## LMAN1 (Protein ERGIC-53), Homo sapiens [P49257] (entries 1 to 248 of 1240)

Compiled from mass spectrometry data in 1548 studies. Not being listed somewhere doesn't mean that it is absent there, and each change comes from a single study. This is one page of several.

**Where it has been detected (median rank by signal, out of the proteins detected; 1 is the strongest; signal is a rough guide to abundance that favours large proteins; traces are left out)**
- prostate cancer organoids — #120 of 7100 (1 study)
- induced hepatocytes — #140 of 5900 (1 study)
- H4 cells — #150 of 5100 (1 study)
- HepAD38 cells — #140 of 4400 (1 study)
- exocrine pancreas — #190 of 5800 (2 studies, 180 to 200)
- Calu-3 cells — #220 of 7400 (2 studies, 120 to 330)
- cultured cancer cells — #240 of 8300 (1 study)
- RPMI-8226 cells — #190 of 4900 (3 studies, 170 to 250)
- metastatic pancreatic ductal adenocarcinoma tumor — #240 of 7000 (1 study)
- N/TERT-1 keratinocytes — #240 of 6900 (1 study)
- OVSAHO cells — #210 of 5000 (1 study)
- CD4+ CAR-T cells — #220 of 5100 (1 study)
- RH36 cells — #200 of 4300 (1 study)
- bladder cancer cell lines — #210 of 4900 (1 study)
- cultured adipocytes — #240 of 6000 (1 study)
- pericytes — #250 of 6500 (1 study)
- osteoblasts — #280 of 7100 (1 study)
- placenta barrier model — #280 of 7000 (1 study)
- PEO1 cells — #260 of 6300 (1 study)
- skin tumor — #270 of 6500 (1 study)
- TT cells — #300 of 8100 (1 study)
- WM239A cells — #290 of 7200 (1 study)
- kidney tubules — #250 of 5000 (1 study)
- CD8+ CAR-T cells — #280 of 6400 (1 study)
- maternal-fetal contact region — #120 of 1200 (1 study)
- HMy2.C1R cells — #310 of 7700 (1 study)
- liver spheroids — #220 of 3700 (2 studies, 110 to 320)
- pancreas — #210 of 3600 (6 studies, 150 to 540)
- bone marrow plasma cells — #250 of 4900 (2 studies, 33 to 480)
- meibomian gland carcinoma cells — #220 of 3800 (1 study)
- endometrial organoids — #120 of 1100 (1 study)
- chorionic villi — #130 of 1100 (2 studies, 63 to 190)
- iPSC-derived astrocytes — #320 of 6800 (4 studies, 260 to 510)
- cardiac fibroblasts — #220 of 3200 (2 studies, 220 to 230)
- pericytes (Homo sapiens with Human immunodeficiency virus 1 with Severe acute respiratory syndrome coronavirus 2) — #320 of 6500 (1 study)
- QH cells — #240 of 3500 (1 study)
- olfactory neuroepithelial cells — #220 of 2900 (1 study)
- pancreatic neuroendocrine neoplasm — #330 of 7000 (1 study)
- NUGC-4 cells — #190 of 2300 (1 study)
- intestinal epithelial cell monolayers — #300 of 5500 (1 study)
- LM3 cells — #300 of 5300 (1 study)
- aortic smooth muscle cells — #300 of 5300 (1 study)
- kidney tubular epithelial cells — #400 of 9200 (1 study)
- MRC-5 cells (Homo sapiens with Simian adenovirus Y25 with Severe acute respiratory syndrome coronavirus 2) — #320 of 5900 (1 study)
- pericytes (Homo sapiens with Severe acute respiratory syndrome coronavirus 2) — #340 of 6500 (1 study)
- granulosa cells — #270 of 4000 (4 studies, 260 to 300)
- MKN45 cells — #210 of 2400 (1 study)
- patient-derived tumoroids — #350 of 6600 (1 study)
- hepatic stellate cells — #340 of 6400 (1 study)
- pancreatic islets — #290 of 4700 (3 studies, 140 to 440)
- OV231 cells — #360 of 7200 (1 study)
- DKFZ-BT66 cells — #330 of 5700 (1 study)
- proximal tubular epithelial cells — #340 of 6400 (1 study)
- vertebra bone marrow — #320 of 5400 (1 study)
- iPSC-derived cardioids — #300 of 4600 (1 study)
- lentoid bodies — #410 of 8700 (1 study)
- SK-MEL-28 cells — #380 of 7000 (2 studies, 350 to 400)
- ME-1 cells — #350 of 5800 (1 study)
- ERα-CALUX cells — #320 of 4700 (1 study)
- astrocytes (Homo sapiens with Human immunodeficiency virus 1 with Severe acute respiratory syndrome coronavirus 2) — #340 of 5600 (1 study)
- 3D bone model — #270 of 3300 (1 study)
- Huh7 cells (Homo sapiens with MERS coronavirus) — #390 of 6900 (1 study)
- HSMM-C3 cells — #300 of 4100 (1 study)
- 143B cells — #320 of 4500 (1 study)
- enteroids — #380 of 6300 (1 study)
- astrocytes (Homo sapiens with Severe acute respiratory syndrome coronavirus 2) — #360 of 5600 (1 study)
- prostate tumor orthograft (Homo sapiens with Mus musculus) — #270 of 3000 (1 study)
- bone marrow mesenchymal stem cells — #310 of 4000 (3 studies, 290 to 460)
- PLB-985 cells — #380 of 5900 (1 study)
- EBC-1 cells — #350 of 5000 (2 studies, 230 to 480)
- 451Lu cells — #310 of 4000 (1 study)
- Calu-3 cells (Homo sapiens with Severe acute respiratory syndrome coronavirus 2) — #430 of 7400 (4 studies, 180 to 670)
- MRC-5 cells — #300 of 3500 (3 studies, 240 to 1900)
- primary hepatocytes — #350 of 4900 (3 studies, 270 to 370)
- RD cells — #450 of 7700 (2 studies, 320 to 570)
- pelvis bone marrow — #380 of 5500 (1 study)
- iPSC-derived podocytes — #300 of 3400 (1 study)
- Ewing sarcoma cells — #440 of 7300 (1 study)
- craniopharyngioma — #310 of 3600 (1 study)
- HepG2 cells — #400 of 5800 (21 studies, middle half 350 to 560)
- trophectoderm stem cells — #290 of 3000 (1 study)
- HFE145 cells — #260 of 2400 (1 study)
- AMO-1 cells — #340 of 3900 (2 studies, 150 to 520)
- H441 cells — #470 of 7600 (3 studies, 220 to 520)
- urothelial tumor cells — #330 of 3700 (1 study)
- lung tumor — #370 of 4700 (5 studies, 160 to 1000)
- coronary artery smooth muscle cells — #330 of 3600 (2 studies, 310 to 350)
- A673 cells — #420 of 5900 (2 studies, 360 to 480)
- BT40 cells — #370 of 4600 (1 study)
- UPMM2 cells — #300 of 3000 (1 study)
- medulloblastoma tumor — #500 of 8300 (1 study)
- dermal fibroblasts — #400 of 5300 (10 studies, middle half 300 to 530)
- hepatocyte spheroids — #310 of 3200 (3 studies, 250 to 380)
- endometrial stromal cells — #200 of 1300 (1 study)
- NCI-H1568 cells — #470 of 7200 (1 study)
- ileum — #330 of 3500 (1 study)
- lung adenocarcinoma cells — #470 of 7100 (2 studies, 440 to 490)
- H226 cells — #310 of 3100 (1 study)
- iPSC-derived endothelial cells — #460 of 6700 (1 study)
- LX-2 cells — #480 of 7300 (2 studies, 300 to 660)
- ovarian carcinoma — #370 of 4400 (1 study)
- liver — #380 of 4700 (21 studies, middle half 260 to 660)
- Mono-Mac-6 cells — #440 of 6000 (1 study)
- hepatocytes — #340 of 3500 (7 studies, 260 to 530)
- OMM2.3 cells — #330 of 3300 (1 study)
- tumor — #460 of 6200 (1 study)
- osteosarcoma cells — #490 of 7100 (1 study)
- pancreatic tumor — #410 of 5100 (4 studies, 360 to 610)
- JHOC-5 cells — #480 of 6900 (2 studies, 350 to 610)
- HCCLM3 cells — #440 of 5800 (1 study)
- exocrine pancreas parenchyma — #290 of 2500 (1 study)
- intestinal organoid monolayers (Homo sapiens with microbial community) — #470 of 6300 (1 study)
- cytotrophoblast progenitor cells — #320 of 2900 (1 study)
- mature scar — #230 of 1400 (1 study)
- HL-60 cells — #410 of 4600 (6 studies, 120 to 1300)
- NCI-H660 cells — #600 of 9500 (1 study)
- Huh7 cells (Homo sapiens with SARS coronavirus) — #490 of 6500 (1 study)
- cervical squamous cell carcinoma cells — #490 of 6300 (1 study)
- placental villi — #350 of 3200 (1 study)
- Huh7 cells — #500 of 6500 (14 studies, middle half 410 to 730)
- SGBS preadipocytes — #320 of 2600 (1 study)
- ARPE-19 cells — #510 of 6600 (2 studies, 350 to 660)
- MM6 cells — #480 of 5900 (1 study)
- amnion — #290 of 2100 (1 study)
- BT12 cells — #300 of 2400 (1 study)
- COR-L24 cells — #580 of 8500 (1 study)
- bronchial epithelial cells (Homo sapiens with Severe acute respiratory syndrome-related coronavirus) — #470 of 5400 (1 study)
- UT-7 cells — #490 of 5900 (1 study)
- HFF-1 cells (Homo sapiens with Monkeypox virus) — #350 of 3000 (1 study)
- placental villi (Homo sapiens with Zika virus) — #360 of 3200 (1 study)
- valve interstitial cells — #560 of 7600 (1 study)
- KG-1a cells — #500 of 6000 (1 study)
- GSC456 glioblastoma stem cells — #540 of 7000 (1 study)
- cholangiocytes — #560 of 7500 (1 study)
- pancreatic β-like cell spheroids — #320 of 2400 (1 study)
- bone marrow stromal stem cells — #400 of 3700 (1 study)
- KM12SM cells — #530 of 6700 (1 study)
- limbal epithelial stem cells — #420 of 4100 (1 study)
- iPSC-derived myoblasts — #500 of 5700 (1 study)
- UPMM3 cells — #370 of 3200 (1 study)
- CaOV3 cells — #470 of 5000 (1 study)
- HPNE cells — #460 of 4900 (1 study)
- T-ALL cells — #460 of 4800 (2 studies, 360 to 560)
- CD8+ T cell clones — #350 of 2800 (1 study)
- H1944 cells — #340 of 2700 (1 study)
- ovarian tumor — #570 of 7300 (3 studies, 290 to 740)
- bone marrow stromal cells — #350 of 2800 (2 studies, 330 to 380)
- N/TERT keratinocytes — #460 of 4700 (1 study)
- bronchial epithelial cells (Homo sapiens with Severe acute respiratory syndrome coronavirus 2) — #490 of 5400 (1 study)
- HGEK-16 gingival keratinocytes (Homo sapiens with Aggregatibacter aphrophilus) — #390 of 3300 (1 study)
- ES-2 cells — #470 of 4800 (1 study)
- PC-3 cells — #520 of 5800 (10 studies, middle half 340 to 620)
- keratinocytes — #430 of 4100 (6 studies, 260 to 800)
- peripheral blood leukocytes — #430 of 4100 (1 study)
- KYSE-270 cells — #620 of 8300 (1 study)
- iPSC-derived astrocytes (Homo sapiens with JC polyomavirus) — #600 of 7600 (1 study)
- adrenal gland — #550 of 6300 (3 studies, 280 to 860)
- liver sinusoidal endothelial cells — #570 of 6800 (1 study)
- MM.1S cells — #520 of 5600 (8 studies, middle half 440 to 790)
- myoblasts (Homo sapiens with Zika virus) — #400 of 3300 (1 study)
- OVCAR-3 cells — #600 of 7300 (3 studies, 240 to 1200)
- acute myeloid leukemia cells — #460 of 4300 (1 study)
- KGN cells — #450 of 4100 (3 studies, 340 to 970)
- HFF-1 cells (Homo sapiens with Human betaherpesvirus 5) — #500 of 5100 (1 study)
- KMS-34 cells — #480 of 4700 (1 study)
- iPSC-derived cardiac cells — #590 of 6800 (1 study)
- fibroblasts (Homo sapiens with Human betaherpesvirus 5) — #590 of 6900 (1 study)
- BLM cells — #630 of 7700 (1 study)
- neural stem cells — #650 of 8400 (2 studies, 360 to 940)
- HGEK-16 gingival keratinocytes — #400 of 3100 (1 study)
- DAOY cells — #550 of 5900 (2 studies, 350 to 750)
- MEG-01 cells — #610 of 7300 (2 studies, 560 to 660)
- SET-2 cells — #550 of 5900 (1 study)
- giant cell tumor of bone cells — #610 of 7000 (1 study)
- transplanted colon organoids — #500 of 4700 (1 study)
- olfactory mucosa — #420 of 3300 (1 study)
- WI-38 cells — #370 of 2500 (1 study)
- articular chondrocytes — #460 of 4000 (2 studies, 300 to 630)
- urothelial tumoroids — #460 of 3800 (1 study)
- ML-2 cells — #560 of 5800 (1 study)
- gastric cancer cell lines — #640 of 7500 (1 study)
- colon goblet cells — #610 of 6800 (1 study)
- LP-1 cells — #670 of 8100 (1 study)
- embryo — #260 of 1200 (1 study)
- NALM-6 cells — #670 of 8100 (1 study)
- IMR-90 cells — #650 of 7500 (1 study)
- mature monocyte-derived dendritic cells — #460 of 3800 (1 study)
- peripheral blood AML blasts — #560 of 5500 (1 study)
- temporal artery — #490 of 4200 (1 study)
- skull — #490 of 4200 (2 studies, 410 to 570)
- CuFi-5 cells — #460 of 3700 (1 study)
- prostate cancer cells — #690 of 8400 (2 studies, 390 to 1000)
- CHP-212 cells — #330 of 1900 (1 study)
- SCaBER cells — #560 of 5400 (1 study)
- NIH:OVCAR-3 cells — #530 of 4900 (1 study)
- skin fibroblasts — #480 of 3900 (10 studies, middle half 310 to 650)
- mesenchymal stem cells — #530 of 4800 (4 studies, 280 to 1000)
- monocyte-derived mature dendritic cells — #480 of 3900 (1 study)
- thyroid gland — #480 of 4000 (3 studies, 440 to 570)
- AML blasts — #580 of 5800 (2 studies, 380 to 780)
- HGEK-16 gingival keratinocytes (Homo sapiens with Aggregatibacter aphrophilus with Aggregatibacter actinomycetemcomitans) — #440 of 3300 (1 study)
- mature monocyte-derived dendritic cells (Homo sapiens with human herpesvirus 2) — #480 of 3800 (1 study)
- skin mast cells — #420 of 2900 (1 study)
- sperm — #450 of 3300 (8 studies, middle half 400 to 860)
- pancreatic cancer cells — #620 of 6300 (3 studies, 160 to 1000)
- honeycomb cyst airway — #460 of 3500 (1 study)
- HBLAK cells — #380 of 2400 (1 study)
- skull bone marrow — #520 of 4300 (1 study)
- adipose-derived stem cells — #440 of 3100 (1 study)
- fibroblasts — #600 of 5700 (6 studies, 360 to 860)
- iris — #410 of 2800 (1 study)
- LS180 cells — #820 of 11000 (1 study)
- HEK293A cells — #520 of 4400 (1 study)
- tumor pericytes — #590 of 5600 (1 study)
- OKF6/TERT1 cells — #510 of 4100 (1 study)
- cancer-associated fibroblasts — #650 of 6700 (2 studies, 600 to 710)
- bronchial epithelial cells — #490 of 3700 (3 studies, 360 to 640)
- testis — #500 of 3900 (2 studies, 320 to 680)
- pancreatic tumor epithelium — #450 of 3200 (1 study)
- RCC4 cells — #640 of 6300 (1 study)
- VCaP cells — #640 of 6300 (2 studies, 540 to 740)
- kidney tubulointerstitium — #670 of 6800 (1 study)
- adipose tissue mast cells — #440 of 3000 (1 study)
- myotubes — #410 of 2500 (3 studies, 300 to 660)
- gingival fibroblasts (Homo sapiens with Human alphaherpesvirus 1) — #590 of 5200 (1 study)
- OV81.2 cells — #690 of 7200 (1 study)
- OPM-2 cells — #740 of 8100 (1 study)
- KCNR cells — #770 of 8700 (1 study)
- bone marrow mesenchymal stromal cells — #570 of 4800 (2 studies, 350 to 790)
- peripheral blood leukemia cells — #620 of 5600 (3 studies, 590 to 980)
- liver microtissues — #300 of 1300 (1 study)
- mesangial cells — #680 of 6800 (1 study)
- nasal epithelium ALI culture (Homo sapiens with Severe acute respiratory syndrome coronavirus 2) — #550 of 4300 (1 study)
- SU.86.86 cells — #740 of 7900 (1 study)
- medulloblastoma — #730 of 7700 (2 studies, 480 to 980)
- HGEK-16 gingival keratinocytes (Homo sapiens with Aggregatibacter actinomycetemcomitans) — #480 of 3300 (1 study)
- distal colon — #330 of 1600 (1 study)
- IGROV1 cells — #600 of 5200 (1 study)
- GAMG cells — #700 of 7000 (2 studies, 510 to 890)
- C3A cells — #500 of 3400 (1 study)
- H460 cells — #580 of 4800 (2 studies, 490 to 670)
- prostate tumor xenograft — #330 of 1500 (1 study)
- WPMY-1 cells — #470 of 3100 (1 study)
- PEER cells — #490 of 3400 (1 study)
- Tig120 fibroblasts — #500 of 3500 (1 study)
- KURAMOCHI cells — #610 of 5100 (1 study)
- 1321N1 cells — #890 of 11000 (1 study)
- A549-ACE2 cells (Homo sapiens with Severe acute respiratory syndrome coronavirus 2) — #640 of 5700 (3 studies, 400 to 850)